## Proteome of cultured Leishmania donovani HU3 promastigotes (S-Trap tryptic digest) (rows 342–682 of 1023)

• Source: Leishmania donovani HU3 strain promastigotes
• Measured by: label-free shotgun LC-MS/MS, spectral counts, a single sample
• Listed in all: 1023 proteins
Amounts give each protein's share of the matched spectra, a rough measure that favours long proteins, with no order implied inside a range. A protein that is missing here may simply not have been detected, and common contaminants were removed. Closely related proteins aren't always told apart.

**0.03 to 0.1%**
• A0A3Q8IB31 – peptidylprolyl isomerase
• A0A3S7WPA9 – Histone H4
• A0A504X402 – Kinesin motor domain family protein
• ARL-3A – ADP-ribosylation factor-like protein 3
• ARP-1 – Large ribosomal subunit protein P2
• ASL – Adenylosuccinate lyase
• CGC20_0005 – Kinesin motor domain family protein
• CGC20_0025 – 60S ribosomal protein L32
• CGC20_0090 – Ribosomal protein L15
• CGC20_0095 – 60S ribosomal protein L5, putative
• CGC20_0205 – 60S ribosomal protein L26, putative
• CGC20_0260 – Reiske iron-sulfur protein, putative
• CGC20_0295 – Mitochondrial carrier family protein
• CGC20_0305 – 60S ribosomal protein L2, putative
• CGC20_0400 – Short chain dehydrogenase family protein
• CGC20_0405 – Short chain dehydrogenase family protein
• CGC20_0610 – Proteasome activator PA28 C-terminal domain-containing protein
• CGC20_0865 – Hypothetical_protein_conserved
• CGC20_0885 – Ubiquinol-cytochrome C reductase complex 14kD subunit family protein
• CGC20_0900 – Prohibitin
• CGC20_10095 – Metallo-peptidase, Clan ME, Family M16
• CGC20_1015 – 3-hydroxyacyl-ACP_dehydratase_putative/GeneDB:Lmj F.07.0430
• CGC20_10535 – L-dopachrome isomerase
• CGC20_10580 – Thiamine biosynthesis protein (ThiI) family protein
• CGC20_10625 – 3-ketoacyl-CoA_reductase_putative/GeneDB:LmjF.33. 1590
• CGC20_10845 – Pumilio-family RNA binding repeat protein
• CGC20_1130 – Hypothetical_protein_conserved
• CGC20_12155 – IgE-dependent histamine-releasing factor, putative
• CGC20_12380 – STOP family protein
• CGC20_12920 – Eukaryotic translation initiation factor 3 subunit E
• CGC20_12965 – Ribosomal protein S14p/S29e family protein
• CGC20_13100 – X-Pro dipeptidyl-peptidase (S15 family) protein
• CGC20_13130 – Double-stranded DNA-binding domain containing protein, putative
• CGC20_13165 – Probable methylthioribulose-1-phosphate dehydratase
• CGC20_13215 – Proteasome regulatory non-ATP-ase subunit 2, putative
• CGC20_13430 – phenylalanine 4-monooxygenase
• CGC20_13445 – NADPH--hemoprotein reductase
• CGC20_13495 – Electron transfer flavoprotein subunit alpha
• CGC20_13730 – Serine/threonine-protein phosphatase
• CGC20_13895 – Saccharopine dehydrogenase family protein
• CGC20_14150 – Hypothetical_protein_conserved
• CGC20_14330 – Archaic translocase outer mitochondrial membrane 40, putative
• CGC20_14810 – Proteasome subunit beta
• CGC20_14840 – 60S ribosomal protein L27A/L29, putative
• CGC20_15030 – Hypothetical_protein_conserved
• CGC20_15055 – Hypothetical_protein_conserved
• CGC20_15065 – 60S ribosomal subunit protein L31, putative
• CGC20_1560 – Uncharacterized protein
• CGC20_15690 – Large ribosomal subunit protein uL5
• CGC20_15830 – Putative integral membrane protein
• CGC20_15960 – Kinesin motor domain family protein
• CGC20_16175 – Intraflagellar transport protein-like protein
• CGC20_16180 – Farnesyl pyrophosphate synthase
• CGC20_16445 – cytochrome-b5 reductase
• CGC20_16560 – 26S proteasome subunit P45 family protein
• CGC20_16745 – Hypothetical_protein_conserved
• CGC20_16865 – Kinesin motor domain family protein
• CGC20_16925 – Ran-binding protein 1, putative
• CGC20_17110 – 26S proteasome regulatory subunit 4 homolog
• CGC20_17120 – NADH-cytochrome b5 reductase
• CGC20_17345 – 40S ribosomal protein S12
• CGC20_17350 – Ribosomal protein L18e/L15 family protein
• CGC20_17525 – Cyclic nucleotide-binding domain family protein
• CGC20_18030 – Cytosol aminopeptidase family, catalytic domain protein
• CGC20_18425 – Pteridine reductase
• CGC20_18575 – CCR4-NOT transcription complex subunit 11
• CGC20_19100 – CCR4-NOT_transcription_complex_subunit_10_putativ e/GeneDB:LmjF.36.6100
• CGC20_19440 – Branchpoint-bridging protein
• CGC20_19575 – Aldehyde dehydrogenase
• CGC20_19600 – Hypothetical_protein_conserved
• CGC20_19740 – coproporphyrinogen oxidase
• CGC20_19840 – Hypothetical_protein_conserved
• CGC20_19865 – Thioredoxin family protein
• CGC20_20065 – 60S ribosomal protein L23a, putative
• CGC20_20155 – 60S_ribosomal_protein_L19_putative/GeneDB:LmjF.06.0410/GeneDB:LmjF.06.0415
• CGC20_20280 – Proteasome subunit beta
• CGC20_20290 – Peptidyl-prolyl cis-trans isomerase
• CGC20_20405 – 1,2-Dihydroxy-3-keto-5-methylthiopentene dioxygenase, putative
• CGC20_20730 – serine C-palmitoyltransferase
• CGC20_21340 – Ribosomal protein L35Ae family protein
• CGC20_21470 – Thioredoxin family protein
• CGC20_2185 – JAB1/Mov34/MPN/PAD-1 ubiquitin protease family protein
• CGC20_21930 – Cytochrome c oxidase subunit VI, putative
• CGC20_22060 – Ribosomal protein S17 family protein
• CGC20_22115 – 2-oxoisovalerate dehydrogenase subunit alpha
• CGC20_22505 – PCI domain family protein
• CGC20_22590 – Biotin-requiring enzyme family protein
• CGC20_22665 – CFA20 domain-containing protein
• CGC20_22840 – Hypothetical_protein_conserved
• CGC20_23020 – DNA polymerase
• CGC20_23720 – Alanine_aminotransferase/GeneDB:LmjF.12.0630
• CGC20_24015 – Proteasome subunit beta
• CGC20_24040 – Surface antigen-like protein
• CGC20_24385 – Hypothetical_protein_conserved
• CGC20_2450 – DUF1935 domain-containing protein
• CGC20_24635 – 40S ribosomal protein S19-like protein
• CGC20_24780 – non-specific serine/threonine protein kinase
• CGC20_2535 – Short chain dehydrogenase family protein
• CGC20_25675 – HMG (High mobility group) box family protein
• CGC20_25705 – U-box domain family protein
• CGC20_2580 – Carbamoyl-phosphate synthase L chain, ATP binding domain family protein
• CGC20_25815 – ADF/Cofilin
• CGC20_26030 – Tryptophan--tRNA ligase, cytoplasmic
• CGC20_26190 – Parkin co-regulated family protein
• CGC20_26285 – 2,4-dihydroxyhept-2-ene-1,7-dioic acid aldolase, putative
• CGC20_26445 – Hypothetical_protein_conserved
• CGC20_26685 – Cytochrome c oxidase VII, putative
• CGC20_26950 – Hypothetical_protein_conserved
• CGC20_2745 – ADP-ribosylation factor
• CGC20_27485 – Hypothetical_protein_conserved
• CGC20_27700 – Mitochondrial intermediate peptidase, putative
• CGC20_27745 – 19S proteasome regulatory subunit
• CGC20_27835 – Oxidoreductase_putative/GeneDB:LmjF.36.4170
• CGC20_28025 – Nascent polypeptide-associated complex subunit beta
• CGC20_28105 – EF-hand domain pair family protein
• CGC20_28120 – cysteine synthase
• CGC20_28465 – 40S ribosomal protein S24
• CGC20_28605 – Histidine phosphatase (Branch 2) family protein
• CGC20_28780 – Developmentally regulated GTP-binding protein 1, putative
• CGC20_28920 – Phosphomannomutase
• CGC20_29060 – Proteasome subunit beta
• CGC20_29140 – non-specific serine/threonine protein kinase
• CGC20_29230 – N-acetyltransferase_subunit_Nat1_putative/GeneDB: LmjF.36.1340
• CGC20_2980 – 3'-nucleotidase/nuclease_precursor
• CGC20_29870 – Leucine carboxyl methyltransferase 1
• CGC20_29890 – PUF1, putative
• CGC20_3000 – ADP ribosylation factor 1
• CGC20_30030 – Lysine--tRNA ligase
• CGC20_3015 – Enoyl-CoA delta isomerase 1, mitochondrial
• CGC20_30360 – 4Fe-4S dicluster domain family protein
• CGC20_30520 – glutamine--tRNA ligase
• CGC20_30540 – H/ACA ribonucleoprotein complex subunit 2
• CGC20_30550 – Phosphodiesterase
• CGC20_30685 – inorganic diphosphatase
• CGC20_30955 – Hypothetical_protein_conserved
• CGC20_31255 – Amidohydrolase family protein
• CGC20_3130 – Peptidase M20/M25/M40 family protein
• CGC20_31380 – Sperm-associated antigen 6
• CGC20_31420 – DUF1935 domain-containing protein
• CGC20_31770 – CTP synthase
• CGC20_31925 – Transmembrane protein, putative
• CGC20_32200 – Obg-like ATPase 1
• CGC20_32375 – GMP-PDE, delta subunit family protein
• CGC20_32510 – Hypothetical_protein_conserved
• CGC20_32520 – Eukaryotic peptide chain release factor subunit 1
• CGC20_32680 – 60S acidic ribosomal protein P0
• CGC20_32750 – Serine-threonine kinase receptor-associated protein
• CGC20_32915 – Isobutyryl-CoA dehydrogenase, mitochondrial
• CGC20_33130 – Calpain cysteine protease family protein
• CGC20_33375 – Glycylpeptide N-tetradecanoyltransferase
• CGC20_33515 – 19S proteasome non-atpase subunit 8
• CGC20_33535 – 60S_ribosomal_protein_L17_putative/GeneDB:LmjF.24.0040
• CGC20_33585 – Profilin
• CGC20_33645 – AMMECR1, putative
• CGC20_33795 – Ethanolamine-phosphate cytidylyltransferase
• CGC20_33980 – CRAL/TRIO domain containing protein, putative
• CGC20_34270 – Chaperonin GroL
• CGC20_34505 – CS domain family protein
• CGC20_34730 – Ribosomal L27e family protein
• CGC20_35010 – Glucosamine-6-phosphate isomerase
• CGC20_35400 – Mitochondrial carrier family protein
• CGC20_35450 – Uncharacterized protein
• CGC20_35660 – Ras family protein
• CGC20_35835 – Glycerol-3-phosphate dehydrogenase
• CGC20_35985 – Mitogen-activated protein kinase, putative
• CGC20_36840 – Cytochrome c family protein
• CGC20_37005 – Prohibitin
• CGC20_37080 – Hypothetical_protein_conserved
• CGC20_37125 – Voltage-dependent anion-selective channel, putative
• CGC20_37465 – Histone H2B
• CGC20_37930 – ER membrane protein complex subunit 2
• CGC20_38170 – Mitochondrial pyruvate carrier
• CGC20_38795 – Proteasome subunit alpha type
• CGC20_38965 – Hypothetical_protein_conserved
• CGC20_39095 – pyruvate dehydrogenase (acetyl-transferring)
• CGC20_39210 – Ras family protein
• CGC20_39410 – HEAT repeat family protein
• CGC20_39575 – Hypothetical_protein_conserved
• CGC20_4165 – Peptidyl-prolyl cis-trans isomerase
• CGC20_4855 – Chaperonin 10 Kd subunit family protein
• CGC20_4875 – protein disulfide-isomerase
• CGC20_4930 – Aspartate--ammonia ligase
• CGC20_4990 – 60S ribosomal export protein NMD3
• CGC20_5165 – Prefoldin subunit 3
• CGC20_5450 – Methyltransferase domain containing protein, putative
• CGC20_6030 – ATP synthase, Delta/Epsilon chain, beta-sandwich domain family protein
• CGC20_6145 – Phosphoglycerate kinase
• CGC20_6420 – Hypothetical_protein_conserved
• CGC20_6465 – Small glutamine-rich tetratricopeptide repeat protein, putative
• CGC20_6545 – Reticulon-like protein
• CGC20_7155 – Importin subunit alpha
• CGC20_7325 – 4-methyl-5(Beta-hydroxyethyl)-thiazole monophosphate synthesis protein, putative
• CGC20_7380 – histidine--tRNA ligase
• CGC20_7630 – Alkylglycerone-phosphate synthase
• CGC20_7945 – Mitochondrial RNA binding protein 2
• CGC20_8610 – Papain cysteine protease family protein
• CGC20_8765 – PCI domain family protein
• CGC20_9130 – 40S ribosomal protein S13, putative
• CGC20_9250 – Associated kinase of Tb14-3-3, putative
• CGC20_9330 – Hypothetical_protein_conserved
• CGC20_9375 – Ubiquitin-conjugating enzyme E2, Putative
• CGC20_9595 – fructose-bisphosphatase
• CGC20_9750 – Coatomer subunit beta'
• CGC20_9760 – Small nuclear ribonucleoprotein Sm D2
• CGC21_1080 – Proteasome subunit family protein
• CGC21_11155 – Uncharacterized protein
• CGC21_12020 – Mevalonate kinase
• CGC21_13175 – Universal minicircle sequence binding protein (UMSBP), putative
• CGC21_1400 – Cyclic nucleotide-binding domain family protein
• CGC21_1475 – 40S ribosomal protein S3
• CGC21_16415 – Leucine Rich repeat family protein
• CGC21_16815 – Pyridoxal phosphate homeostasis protein
• CGC21_18975 – SPFH domain / Band 7 family protein
• CGC21_19145 – Autophagy-related protein
• CGC21_19615 – WD domain, G-beta repeat family protein
• CGC21_20025 – phenylalanine--tRNA ligase
• CGC21_20070 – Uncharacterized protein
• CGC21_20130 – WD domain, G-beta repeat family protein
• CGC21_20190 – COP9 signalosome, subunit CSN8 family protein
• CGC21_2045 – peptidylprolyl isomerase
• CGC21_20455 – Coatomer subunit epsilon
• CGC21_20510 – Superoxide dismutase
• CGC21_21670 – Glycerol-3-phosphate dehydrogenase
• CGC21_21820 – DNA repair protein RAD50
• CGC21_22040 – Small ribosomal subunit protein uS10
• CGC21_22085 – Cilia- and flagella-associated protein 52
• CGC21_22295 – Alpha/beta hydrolase family protein
• CGC21_22415 – Replication protein A subunit
• CGC21_22810 – Adaptin N terminal region family protein
• CGC21_24675 – Uncharacterized protein
• CGC21_24815 – Putative tRNA binding domain family protein
• CGC21_27225 – ubiquitinyl hydrolase 1
• CGC21_27990 – 5-histidylcysteine sulfoxide synthase
• CGC21_28135 – Thioredoxin-like family protein
• CGC21_29165 – Coatomer subunit beta
• CGC21_3080 – UTP--glucose-1-phosphate uridylyltransferase
• CGC21_3115 – Ras-related protein Rab-7b
• CGC21_3245 – Ribosomal protein S27 family protein
• CGC21_32755 – Putative tRNA binding domain family protein
• CGC21_32925 – DnaJ C terminal domain family protein
• CGC21_33475 – Nucleobase transporter
• CGC21_33995 – La domain family protein
• CGC21_34030 – phosphoglucomutase (alpha-D-glucose-1,6-bisphosphate-dependent)
• CGC21_34055 – ABC transporter family protein
• CGC21_34065 – 60S ribosomal protein L36, Putative
• CGC21_34430 – V-type proton ATPase subunit H
• CGC21_35415 – pyridoxal kinase
• CGC21_36515 – non-specific serine/threonine protein kinase
• CGC21_36700 – Paraflagellar rod component, putative
• CGC21_36905 – Uncharacterized protein family (UPF0160), putative
• CGC21_37190 – Hypothetical_protein_conserved
• CGC21_37315 – Isocitrate dehydrogenase
• CGC21_38050 – Chloride channel protein
• CGC21_3815 – cystathionine beta-synthase
• CGC21_4500 – AhpC/TSA family/Thioredoxin-like, putative
• CGC21_7325 – Uncharacterized protein
• CGC21_8010 – G domain-containing protein
• CGC21_9875 – Uncharacterized protein
• DHCH1 – C-1-tetrahydrofolate synthase, cytoplasmic, putative
• EIF6 – Eukaryotic translation initiation factor 6
• FeSODA – Superoxide dismutase
• GMPR – GMP reductase
• got – Aspartate aminotransferase, putative
• H1A – Probable proton ATPase 1A
• HSP83 – Heat shock protein 83
• LDBPK_020340 – Probable 26S proteasome regulatory subunit rpn-6.2
• LDBPK_060260 – 5'-3' exoribonuclease 2
• LDBPK_080330 – Mitochondrial associated ribonuclease, putative
• LDBPK_090570 – Hypothetical_protein_conserved
• LDBPK_091110 – MSP (Major sperm protein) domain containing protein, putative
• LDBPK_100110 – C2 NT-type domain-containing protein
• LDBPK_101200 – PAB1-binding protein, putative
• LDBPK_150720 – Hypothetical_protein_conserved
• LDBPK_151340 – MIF4G domain-containing protein
• LDBPK_190440 – Nucleosome assembly protein, putative
• LDBPK_220440 – Proteasome regulatory ATPase subunit 1, putative
• LDBPK_250550 – Scd6-like Sm domain containing protein, putative
• LDBPK_280900 – RNA binding protein rbp16, putative
• LDBPK_290160 – Intraflagellar transport protein B2
• LDBPK_300760 – GrpE protein homolog
• LDBPK_313210 – Phosphoglycan beta 1,3 galactosyltransferase 5
• LDBPK_331730 – Peptidyl-prolyl cis-trans isomerase
• LDBPK_332700 – Aminopeptidase, putative
• LDBPK_361050 – 40S ribosomal protein S10, putative
• LDBPK_361490 – Translation elongation factor 1-beta, putative
• LDBPK_363630 – oxoglutarate dehydrogenase (succinyl-transferring)
• LDBPK_365830 – Adenylyl cyclase-associated protein, putative
• LdCL_010010000 – Beta eliminating lyase,putative
• LdCL_010010900 – Sidoreflexin
• LdCL_040017500 – RNA-binding protein, putative
• LdCL_050016100 – Phosphatidylinositol 4-phosphate 5-kinase, putative
• LdCL_110005600 – GRIP domain containing protein, putative
• LdCL_110017300 – 60S ribosomal protein L28, putative
• LdCL_190006000 – Clathrin light chain, putative
• LdCL_190007900 – RNA binding protein, putative
• LdCL_190012100 – malate dehydrogenase
• LdCL_210008800 – Mitochondrial processing peptidase alpha subunit, putative
• LdCL_260006700 – adenine phosphoribosyltransferase
• LdCL_260008400 – Aminopeptidase
• LdCL_270005300 – CAAX prenyl protease
• LdCL_270011400 – Transmembrane protein
• LdCL_290028200 – DUF4139 domain-containing protein
• LdCL_310038100 – Aldehyde reductase, putative
• LdCL_320008600 – Uncharacterized protein
• LdCL_330012100 – Paraflagellar rod component, putative
• LdCL_330035900 – Eukaryotic translation initiation factor 5B
• LdCL_340006300 – Adenylate kinase, putative
• LdCL_360022200 – Proteasome subunit alpha type
• LdCL_360022400 – Universal minicircle sequence binding protein
• LdCL_360031500 – Dipeptidyl-peptidase 8-like serine peptidase
• LdCL_360043900 – Polyubiquitin, putative
• LdCL_360053900 – Uncharacterized protein
• LDHU3_04.0080 – Hypothetical_protein_conserved
• LDHU3_08.0580 – Ribose-phosphate_pyrophosphokinase_putative/GeneD B:LmjF.08.0510
• LDHU3_11.1260 – Hypothetical_protein_conserved
• LDHU3_13.0510 – C2_domain_containing_protein_putative/Pfam:PF0016 8
• LDHU3_13.0980 – Hypothetical_protein_conserved
• LDHU3_14.1260 – Tc40_antigen-like/GeneDB:LmjF.14.0930
• LDHU3_17.1390 – META_domain_containing_protein/GeneDB:LmjF.17.087 0
• LDHU3_21.2250 – TRAF3-interacting protein 1
• LDHU3_24.2770 – Glycerophosphoryl_diester_phosphodiesterase_famil y_putative/Pfam:PF03009
• LDHU3_27.0240 – Proteasome_alpha_7_subunit_putative/GeneDB:LmjF.2 7.0190
• LDHU3_27.3100 – RNA-binding_protein_putative/GeneDB:LmjF.27.2100
• LDHU3_29.0030 – FACT complex subunit
• LDHU3_29.2320 – Nodulin-like_putative/Pfam:PF06813
• LDHU3_30.0760 – Hypothetical_protein_conserved
• LDHU3_31.0500 – Calpain-like_cysteine_peptidase_putative/GeneDB:L mjF.31.0390
• LDHU3_31.3050 – Nucleosome_assembly_protein-like_protein/GeneDB:L mjF.31.1750
• LDHU3_31.5290 – Acetyl-CoA_carboxylase_putative/GeneDB:LmjF.31.29 70
• LDHU3_32.0450 – Hypothetical_protein_conserved
• LDHU3_34.3540 – asparagine--tRNA ligase
• LDHU3_34.6640 – Cyclic_nucleotide-binding_domain_containing_prote in_putative/Pfam:PF00027
• LDHU3_35.3550 – Galactokinase-like_protein/GeneDB:LmjF.35.2740
• LDHU3_36.3310 – Glyceraldehyde-3-phosphate dehydrogenase
• LDHU3_36.6020 – Paraflagellar_rod_component_putative/GeneDB:LmjF. 36.4230
• NT1.1 – Nucleoside transporter 1.1
• P21620 – Inosine-5'-monophosphate dehydrogenase
• P55905 – 2-methoxy-6-polyprenyl-1,4-benzoquinol methylase, mitochondrial
• RPL14 – Large ribosomal subunit protein eL14
• Sar1 – ADP-ribosylation factor family protein
• xprt – Xanthine phosphoribosyltransferase